**BV898_03766 (eIF-2-alpha kinase activator GCN1), Hypsibius exemplaris [A0A1W0X456]**

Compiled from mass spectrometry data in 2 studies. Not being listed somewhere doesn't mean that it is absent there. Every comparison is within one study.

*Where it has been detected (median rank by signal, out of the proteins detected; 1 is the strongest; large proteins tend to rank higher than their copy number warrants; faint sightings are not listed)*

  whole organism: no. 420 of 2700 (1 study)
  whole body: no. 720 of 2000 (1 study)

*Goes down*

  whole adult Hypsibius exemplaris tardigrades; 500 Gy gamma irradiation with 18 h recovery vs untreated: 2.6× (n=3)